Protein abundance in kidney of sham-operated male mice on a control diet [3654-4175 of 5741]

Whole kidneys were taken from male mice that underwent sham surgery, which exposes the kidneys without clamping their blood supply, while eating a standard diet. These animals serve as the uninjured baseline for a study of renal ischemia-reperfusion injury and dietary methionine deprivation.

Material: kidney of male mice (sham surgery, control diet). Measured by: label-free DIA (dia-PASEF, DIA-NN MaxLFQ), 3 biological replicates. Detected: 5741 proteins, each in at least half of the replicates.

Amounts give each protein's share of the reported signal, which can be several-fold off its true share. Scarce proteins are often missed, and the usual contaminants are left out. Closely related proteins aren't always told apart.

gene,abundance (ppm)
Abraxas2,28
Septin6,28
Znf330,28
Sts,28
Gucy1b1,28
Sncg,28
Pelo,28
Ncbp1,28
Gabarap,28
Lmtk2,28
Akt1,28
Tbc1d22a,28
Rbm10,28
Mrm2,28
Cmtm4,28
Slc12a2,27
Raver1,27
Kank3,27
Cops7b,27
Alg14,27
Frg1,27
Galnt14,27
Sp100,27
Tssc4,27
Ctbp2,27
Paqr5,27
Cbx5,27
Oga,27
Tamm41,27
Rabggtb,27
Tgfbrap1,27
Ddx3y,27
Syvn1,27
Larp7,27
Sqle,27
Tanc1,27
Cav2,27
Map3k4,27
Nup188,27
Cxadr,27
Nadsyn1,27
Dtnbp1,27
Exosc5,27
D2hgdh,27
Rab3d,27
Tjp3,27
Polr3b,27
Rcn2,27
Wwox,27
Scgb1a1,27
Smchd1,27
Pikfyve,27
Cndp1,27
Micu1,27
Upf2,27
Maz,27
Yy1,27
Virma,27
Serpinb8,27
Map2k3,27
Mrpl2,27
Ube2r2,27
Epdr1,27
Pdpk1,27
Nop16,27
Polr2e,27
Cstf1,27
Nectin2,27
Hspa13,27
Epn3,27
Lss,27
Ints1,27
Ccdc91,27
Ifi30,27
Cds2,27
Gnaz,27
Cwc15,27
Mrpl30,27
Bcas2,27
Slc26a4,27
Czib,27
Vrk3,27
Uba6,27
Mta1,27
Otud4,27
Myo7a,27
Clip2,27
Metap1d,27
Lrch3,27
Tmem192,27
Pithd1,27
Rbm25,26
Nob1,26
Fip1l1,26
Inpp5a,26
Rab23,26
Lnpk,26
P4ha2,26
Txndc12,26
Cnp,26
Cnnm2,26
Stxbp6,26
Fam3c,26
Grtp1,26
Alg9,26
Eogt,26
Aspg,26
Cep170b,26
Mettl1,26
Gne,26
Ctnnal1,26
Usp8,26
Pgam5,26
Def8,26
Rab11fip1,26
Tnpo3,26
C1galt1,26
Synrg,26
S100a4,26
Nup160,26
Dapk2,26
Slc35b2,26
Tatdn1,26
Rbbp7,26
Tdrp,26
Ppp3r1,26
Foxk1,26
B4galt1,26
Galnt2,26
Nudt16,26
Cwf19l1,26
Sdhaf2,26
Ncoa5,26
Iqsec1,26
Cog3,26
Ptbp2,26
Ranbp3,26
Cnot1,26
Ncam1,26
Polr1c,26
Bzw2,26
Cnpy4,26
Gbp6,26
Klc1,26
Dusp23,26
St8sia1,26
Cpsf7,26
Tacc2,26
H2-Q10,26
Adra2b,26
Ints11,26
Abcc1,26
Camk2b/Camk2g,26
Pdp1,26
Mfsd1,26
Alkbh7,26
Znf638,26
Rab3gap2,26
Ppfibp1,26
Tnpo2,26
Smarcd2,26
Sik3,26
Atp11c,26
Nf2,26
Fmnl1,26
Slc9a3,26
Vps33a,26
Slco1a6,26
Ppp1r2,26
Riox2,26
Afap1,26
Birc6,26
Slc14a1,26
Gosr2,26
Tex2,26
Akap10,26
Rnf181,26
Mad1l1,26
Smarcc1,25
Wbp11,25
Coq10b,25
Ythdf2,25
Itga5,25
Ipo4,25
Camsap3,25
Pggt1b,25
Nek9,25
Zfyve16,25
Slc7a13,25
Zfr,25
Zc3h15,25
Nhsl3,25
Prune1,25
Etnppl,25
Tprg1l,25
Cog8,25
Dcaf7,25
Dus3l,25
Uckl1,25
Zc3hav1,25
Crtap,25
Nup50,25
Rab4a,25
Espn,25
Synj2,25
Smpd1,25
Nup37,25
Slc35e1,25
Elp5,25
Diaph2,25
Nmrk1,25
Otud6b,25
Casp7,25
Mycbp2,25
Ubac2,25
Cdc123,25
Dcun1d2,25
Stag2,25
Elac2,25
Ppp4r2,25
Plcg2,25
Ptrhd1,25
Mob1b/Mob1a,25
Dhrs13,25
Fam98a,25
Shank3,25
Bicd2,25
Bag1,25
Slc30a7,25
Ubap2l,25
Dhx36,25
Gpld1,25
Ripor1,25
Arhgap24,25
Ptcd2,25
Mertk,25
Phactr4,25
Mtrfr,25
Arhgef28,25
Pex3,25
Golga2,25
Jpt2,25
Elp3,25
Tm2d3,25
Marcksl1,25
Ncoa7,25
Txndc9,25
Armc8,25
Kank4,25
Cd2bp2,25
Tmem177,25
Ankrd17,25
Mrpl58,24
Dnph1,24
Glrx5,24
Ints5,24
Gorasp1,24
Abi2,24
Rfc2,24
Pon1,24
Plod1,24
Dip2a,24
Luzp1,24
Snca,24
Tuba1b/Tuba1a/Tuba1c,24
Itch,24
Hypk,24
Brd3,24
Sirpa,24
Cetn2,24
Eml4,24
Prkaa1,24
Hddc2,24
Rnmt,24
Mup17,24
Mepce,24
Lgals3bp,24
Ranbp9,24
Rufy2,24
Pes1,24
Rilpl1,24
Armt1,24
Vars2,24
Rbm7,24
Pigu,24
Get4,24
Ptpn9,24
Tpcn1,24
Rarres2,24
Pdzd8,24
Clasp2,24
Rtkn,24
Malsu1,24
Prkca,24
Trim32,24
Exosc10,24
Rbm12,24
Znfx1,24
Acap2,24
Nufip2,24
Arid1a,24
Emc8,24
Xpot,24
Siae,24
Nfkb1,24
Uprt,24
Mul1,24
Ddx41,24
Mtm1,24
Exosc6,24
Rabgap1l,24
Tmem168,24
Ptpn2,24
Cdc16,24
Arhgap32,24
Cavin3,24
Cd14,24
Ddx18,24
Dock6,24
Cdc40,24
Prpf4,24
St14,24
Mrpl32,24
Vcpip1,24
Kif16b,24
Gna14,24
Mars2,24
Ube4b,24
Slc2a1,24
Svip,24
Irf3,24
Tbc1d10b,24
Rdh10,24
Smtn,24
Fbxl15,24
Tmem144,24
C1rb/C1ra,24
Ctbs,24
Synj1,24
Pycr2,24
Cdc42ep1,24
Abr,24
Trim2,24
Rbbp5,24
Mtmr6,23
Ehmt2,23
Stk38l,23
Stx2,23
Ece1,23
Elmo2,23
Ampd3,23
Cyp4f14,23
Bmp2k,23
Pnpla7,23
Nup54,23
Scaf1,23
Ankrd28,23
Wdr18,23
Dock5,23
Nphs2,23
Psmg2,23
Bin1,23
Rbm22,23
Cx3cl1,23
Nup107,23
Mrpl55,23
Cideb,23
Uevld,23
Adgre5,23
Mrpl40,23
Rbm12b2/Rbm12b1,23
Pdap1,23
Os9,23
Ghr,23
Txndc15,23
Stradb,23
Maged1,23
Naa35,23
Unc45a,23
Afm,23
RO60,23
Kbtbd11,23
Ube3c,23
Hs6st1,23
Csnk1d,23
Man2b2,23
Misp,23
Gtf2b,23
Vps53,23
Fam120c,23
Zfyve1,23
Sowahc,23
Dnajc24,23
Osbpl6,23
Sh3bgrl3,23
Rnf126,23
Mocs2,23
Slc12a9,23
Il16,23
Tmem102,23
Pik3ca,23
Nos1ap,23
Tdrd7,23
Pik3r4,23
Gpt2,23
Cbr3,23
Nanp,23
Rab5a,23
Tgfb1i1,23
Arhgap27,23
Magi2,23
Zdhhc6,23
Pus10,23
Parn,23
Uros,23
Shc1,23
Aftph,23
Tbc1d15,23
Dtd2,23
Ston2,23
Plxna1,23
Smarce1,23
Rbpms2,23
Psmb8,23
Psmg1,22
Mib1,22
Smad4,22
C1galt1c1,22
Esrp2,22
Usp19,22
Vkorc1,22
F13a1,22
C4bpa,22
Retreg3,22
Abhd2,22
Pcif1,22
Kcnj1,22
Clcn3,22
Sbf1,22
Mkrn2,22
Pofut2,22
Rpa1,22
Agap1,22
Tars3,22
Hmgb3,22
Vipas39,22
Sdf2l1,22
Mrps33,22
Naa30,22
Phykpl,22
Rbm26,22
Ube2h,22
Ap3s2,22
Ntpcr,22
Polrmt,22
Rab33b,22
Trappc10,22
Extl2,22
Anapc1,22
Col12a1,22
Zhx3,22
Septin10,22
Dnajc10,22
Crp,22
Cdk11b,22
Slc30a6,22
Znf598,22
Flnc,22
Psmd10,22
Bco2,22
Asap1,22
Smad2,22
Nudcd3,22
Arhgap6,22
Irf2bpl,22
Vps8,22
Sil1,22
Alg10b,22
Thoc3,22
Parp4,22
Cdh13,22
Tmub1,22
Fto,22
Spg21,22
Cyp2d9,22
Myd88,22
C9,22
Arpp19,22
Ormdl1,22
Txnip,22
Commd8,22
Zranb2,22
Snrpb2,22
Dnajc25,22
Rrp9,22
Fbxo4,22
Nudt16l1,22
Atp11b,22
Slc14a2,22
Ppp1r18,22
Pnpla8,22
Shroom2,22
Coro2b,22
Bcap29,22
Rnf123,22
Mief1,22
Lcat,22
Slc25a24,21
Rps6ka4,21
Dnajc16,21
Itsn1,21
Hyal2,21
Sun1,21
Cherp,21
C1s1,21
Nvl,21
Irf2bp2,21
Akt2,21
Bcar1,21
Ptcd1,21
Rabep1,21
Nelfb,21